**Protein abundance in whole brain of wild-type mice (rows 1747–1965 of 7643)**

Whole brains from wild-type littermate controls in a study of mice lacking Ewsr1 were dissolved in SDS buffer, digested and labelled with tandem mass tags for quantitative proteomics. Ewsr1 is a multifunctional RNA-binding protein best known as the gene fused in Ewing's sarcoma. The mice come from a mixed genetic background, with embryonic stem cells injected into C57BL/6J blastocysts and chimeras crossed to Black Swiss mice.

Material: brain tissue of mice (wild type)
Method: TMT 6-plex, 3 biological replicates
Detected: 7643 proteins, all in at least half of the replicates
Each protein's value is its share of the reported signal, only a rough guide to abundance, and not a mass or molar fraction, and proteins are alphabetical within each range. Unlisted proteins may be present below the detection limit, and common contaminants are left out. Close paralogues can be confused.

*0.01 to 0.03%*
Abcf2
Abcf3
Abi2
Acaa1a
Acat2
Acp1
Adsl
Agfg1
Ahnak2
Akt3
Aldh18a1
Anxa11
Arf5
Arfip2
Arhgef11
Asah1
Asl
Astn1
Atad1
Bag5
Baz1b
Bcat1
Bltp1
Brk1
C2cd2l
Cacna1b
Calcoco1
Calu
Cat
Cc2d1a
Ccdc47
Ccdc6
Ccsap
Cd82
Cdc5l
Cdkl5
Cds2
Chp1
Clint1
Clpb
Clvs1
Cops3
Cpt2
Crk
Crkl
Ctnnd1
Daam2
Dag1
Ddost
Ddx42
Dgkh
Dgkz
Dhrs1
Dmxl1
Dnaja4
Dnajb2
Dnajc8
Dock1
Dtd1
Dynll1
Eif2s3x
Eif3d
Eif3e
Elp3
Epb41l3
Epdr1
Epm2aip1
Exoc6b
Exog
Fahd2a
Fam136a
Fam162a
Fbl
Fhl1
Fis1
Flii
Ftl1
Gas7
Gclc
Gde1
Gdpd1
Gnao1
Grm2
Hap1
Hdac5
Hdac6
Hdhd2
Hmga1
Hmgn2
Hpx
Hsdl1
Htatsf1
Iscu
Jakmip1
Jakmip3
Kcnma1
Kiaa1549
Kif5a
Kpna1
Lancl1
Lingo1
Lphn1
Lrrc40
Lrrc8a
Map7
Mark3
Me2
mKIAA1480
Mta1
Mta2
Mtmr1
Mtmr2
Mtx3
Mvp
Mybbp1a
Myo1c
Myo9a
Nae1
Nbas
Ndufb4
Neo1
Nme1
Nqo1
Nrd1
Nudt10
Nwd2
Ociad1
Pcyox1l
Pgp
Pitpnc1
Plch2
Plekha6
Pmpca
Pnpla8
Ppfia4
Ppt1
Prickle2
Prkag2
Prpsap2
Prrt2
Psap
Ptcd3
Ptpn5
Pycr2
Rab4b
Rangap1
Rasgrf1
Rbm25
Rcc2
Rnh1
Robo2
Rpl29
Rpl31
Rpl35a
Rps15
Rps17
Rps24
Rps25
Rps5
Rps6ka5
Rwdd1
S100a13
Sar1a
Scg3
Setd3
Sgsm1
Slc25a20
Slc44a1
Slc6a9
Slc7a14
Sncb
Snx3
Son
Srpk2
Srsf7
Stim1
Stk24
Strbp
Strn4
Stxbp3
Sugp2
Syt3
Tacc1
Taok2
Tbc1d24
Tbc1d9b
Tcof1
Them6
Thumpd1
Tiam1
Timm50
Tkfc
Tmod1
Tomm34
Tp53bp1
Tpd52
Trappc11
Trappc3
Trpm3
Tsc2
Tsnax
Tspan2
Tuba8
Txn
Txnrd1
Uba3
Ubap2l
Ube2l3
Ubqln2
Upf2
Usp47
Vac14
Vcam1
Vps18
Vps33a
Vps51
Vps52
Wnk1
Zmat2